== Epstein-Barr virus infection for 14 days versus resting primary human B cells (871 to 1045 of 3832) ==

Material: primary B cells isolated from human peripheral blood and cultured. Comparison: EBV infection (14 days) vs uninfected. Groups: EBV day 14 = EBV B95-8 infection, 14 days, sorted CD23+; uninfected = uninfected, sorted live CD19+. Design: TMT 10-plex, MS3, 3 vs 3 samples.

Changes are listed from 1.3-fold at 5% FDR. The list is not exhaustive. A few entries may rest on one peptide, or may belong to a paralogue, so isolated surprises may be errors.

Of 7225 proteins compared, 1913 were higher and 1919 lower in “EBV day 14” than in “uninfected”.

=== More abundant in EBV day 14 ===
symbol	fold_change	replicates_agreeing	q
IFT70A	3.4x	3/3	0.007
PSMG2	3.4x	3/3	0.002
SRR	3.3x	3/3	0.002
BST2	3.3x	3/3	0.0007
TEX30	3.3x	2/2	0.004
MCM8	3.3x	3/3	0.0006
GFPT1	3.3x	3/3	0.0002
NOPCHAP1	3.3x	3/3	0.005
LRRC59	3.3x	3/3	0.0002
ARID3A	3.3x	3/3	0.0004
INSR	3.3x	3/3	0.004
NME4	3.3x	3/3	0.001
ZBED4	3.2x	2/2	0.01
MIS18A	3.2x	3/3	0.002
ACACA	3.2x	3/3	0.0003
SLC7A1	3.2x	3/3	0.002
CD63	3.2x	3/3	0.006
PLSCR1	3.2x	3/3	0.003
SACS	3.2x	3/3	0.0004
CRELD2	3.2x	3/3	0.006
UBE2T	3.2x	2/2	0.04
BCAT1	3.2x	2/2	0.02
CD38	3.2x	3/3	0.0007
ATP2A2	3.2x	3/3	0.0002
CDK4	3.2x	3/3	0.001
TEC	3.2x	3/3	0.0004
FNDC3B	3.2x	3/3	0.02
PTEN	3.2x	3/3	0.0004
SEC24A	3.2x	3/3	0.003
DHCR7	3.2x	3/3	0.001
TP53I3	3.2x	3/3	0.003
METTL2A	3.2x	3/3	0.0005
EDRF1	3.2x	3/3	0.001
TXNDC11	3.1x	3/3	0.009
METTL17	3.1x	3/3	0.0004
MSTO1	3.1x	3/3	0.002
MCM10	3.1x	3/3	0.004
FCRLA	3.1x	3/3	0.0007
GRPEL2	3.1x	2/2	0.008
MTHFD1L	3.1x	3/3	0.0005
ORC1	3.1x	3/3	0.003
LARP1B	3.1x	3/3	0.01
POMK	3.1x	3/3	0.003
DGKE	3.1x	3/3	0.0009
PMAIP1	3.1x	2/2	0.02
ATF3	3.1x	3/3	0.005
XAF1	3.1x	3/3	0.0003
TIMELESS	3.1x	3/3	0.002
POLE	3.1x	3/3	0.002
MCM3	3.1x	3/3	0.0004
TRAP1	3.1x	3/3	0.0003
HJURP	3.1x	3/3	0.007
PAK1	3.1x	3/3	0.0004
ATP13A3	3x	3/3	0.005
TIMM17A	3x	3/3	0.007
CENPO	3x	2/2	0.02
JPT1	3x	3/3	0.003
ITPRID2	3x	3/3	0.002
CABLES1	3x	2/2	0.01
MMACHC	3x	2/2	0.02
KSR1	3x	3/3	0.002
HDLBP	3x	3/3	0.0002
C15orf39	3x	3/3	0.0009
TONSL	3x	3/3	0.002
PLS1	3x	2/2	0.005
MAP7	3x	2/2	0.03
CYTH2	3x	3/3	0.02
MACC1	3x	3/3	0.003
CUEDC2	3x	3/3	0.001
XXYLT1	3x	3/3	0.004
PAICS	3x	3/3	0.0003
RRBP1	3x	3/3	0.0007
FASTKD3	3x	3/3	0.006
P4HTM	3x	2/2	0.02
GNG5	3x	3/3	0.002
PSMB7	2.9x	3/3	0.002
MLLT3	2.9x	3/3	0.002
LAMC1	2.9x	3/3	0.001
HMGCS1	2.9x	3/3	0.0006
IRF7	2.9x	3/3	0.002
COL9A2	2.9x	3/3	0.004
STAU2	2.9x	3/3	0.0004
PCNA	2.9x	3/3	0.004
NDUFAF4	2.9x	3/3	0.002
EI24	2.9x	3/3	0.003
GEN1	2.9x	3/3	0.003
IFT81	2.9x	2/2	0.003
PKLR	2.9x	3/3	0.003

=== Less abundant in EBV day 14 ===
gene	fold_change	replicates_agreeing	q
FGD2	2.6x	3/3	0.0007
HVCN1	2.6x	3/3	0.002
TUBB4A	2.6x	3/3	0.003
WWC3	2.6x	3/3	0.004
STRN	2.6x	3/3	0.0005
UPF3A	2.6x	3/3	0.01
TATDN3	2.6x	2/2	0.003
ABI2	2.6x	3/3	0.0007
GPX1	2.6x	3/3	0.003
GABPB1	2.6x	2/2	0.003
MBD4	2.6x	3/3	0.0006
BLOC1S3	2.6x	3/3	0.0008
SARAF	2.6x	3/3	0.001
ECHDC1	2.6x	3/3	0.0003
RAPH1	2.6x	3/3	0.0008
GNAI2	2.6x	3/3	0.0003
SNX5	2.6x	3/3	0.0004
POC5	2.6x	3/3	0.002
ARID4A	2.6x	3/3	0.002
CR1	2.6x	3/3	0.0005
ABI1	2.5x	3/3	0.0005
CTCF	2.5x	3/3	0.0003
ZNF24	2.5x	3/3	0.0007
MNDA	2.5x	3/3	0.002
BTN3A3	2.5x	3/3	0.001
TSNAX	2.5x	3/3	0.0005
CNDP2	2.5x	3/3	0.0003
UIMC1	2.5x	3/3	0.0006
ZBTB17	2.5x	3/3	0.0008
KDM4B	2.5x	3/3	0.0004
ACO2	2.5x	3/3	0.0003
GRK6	2.5x	3/3	0.0005
ZNF768	2.5x	3/3	0.006
PURA	2.5x	3/3	0.0003
PLEC	2.5x	3/3	0.0007
SIPA1	2.5x	3/3	0.0006
PMF1	2.5x	3/3	0.004
TMEM43	2.5x	3/3	0.0005
BLOC1S4	2.5x	3/3	0.0009
PRKRIP1	2.5x	3/3	0.001
TXNIP	2.5x	3/3	0.0006
TANGO2	2.5x	3/3	0.002
NSFL1C	2.5x	3/3	0.0002
NSL1	2.5x	3/3	0.0007
SH3BGRL	2.5x	3/3	0.0005
DBNL	2.5x	3/3	0.0004
SWAP70	2.5x	3/3	0.0002
KAT7	2.5x	3/3	0.0004
KAT8	2.5x	3/3	0.0005
VPS13C	2.5x	3/3	0.0006
SENP7	2.5x	3/3	0.001
PDE4B	2.5x	2/2	0.005
FAM32A	2.5x	3/3	0.0007
PFKFB2	2.5x	3/3	0.009
PPP3CC	2.5x	2/2	0.01
SERPINB8	2.5x	3/3	0.0009
RPS6KA3	2.5x	3/3	0.0003
KLHL36	2.5x	3/3	0.007
TLE4	2.5x	3/3	0.003
ARID5B	2.5x	3/3	0.001
PNPLA8	2.5x	3/3	0.002
ARHGAP9	2.4x	3/3	0.002
PRDM2	2.4x	3/3	0.0004
SEPHS2	2.4x	3/3	0.001
BCL9L	2.4x	3/3	0.004
HSPBAP1	2.4x	2/2	0.02
ASPH	2.4x	3/3	0.009
FBLN1	2.4x	2/2	0.02
ZNF691	2.4x	3/3	0.009
SNX29	2.4x	3/3	0.0003
RTCA	2.4x	3/3	0.002
B3GLCT	2.4x	3/3	0.02
ZNF581	2.4x	3/3	0.002
JADE1	2.4x	3/3	0.002
NMNAT1	2.4x	3/3	0.002
ZFX	2.4x	3/3	0.0009
SPART	2.4x	3/3	0.007
CYFIP2	2.4x	3/3	0.0008
KAT6A	2.4x	3/3	0.0005
ITPR1	2.4x	3/3	0.0002
FLI1	2.4x	3/3	0.0005
TTC7A	2.4x	3/3	0.001
MEN1	2.4x	3/3	0.0004
ZNF384	2.4x	3/3	0.0006
RFX1	2.4x	3/3	0.0005
RFX5	2.4x	3/3	0.0004
NHEJ1	2.4x	2/2	0.02